# Arabidopsis thaliana Dbj|BAA84809.1 (MJC20.20) [Q9FHX6]

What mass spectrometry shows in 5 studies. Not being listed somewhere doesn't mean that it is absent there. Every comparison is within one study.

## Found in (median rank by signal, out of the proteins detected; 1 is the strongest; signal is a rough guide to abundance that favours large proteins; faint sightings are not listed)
  seed [rank 2500 of 7800 (1 study)]
  seedling [rank 2900 of 5300 (2 studies, 2600 to 3300)]
  whole plant [rank 5900 of 10000 (1 study)]

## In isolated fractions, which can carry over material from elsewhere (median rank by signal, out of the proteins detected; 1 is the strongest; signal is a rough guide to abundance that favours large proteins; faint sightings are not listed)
  seed, monosomes [rank 370 of 6300 (1 study)]
  seed, polysomes [rank 1100 of 5300 (1 study)]

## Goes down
  imbibed (48 h) vs after-ripened seeds, monosomal fraction [seeds of Arabidopsis thaliana accession Cvi-0]: 1.9x (n=3)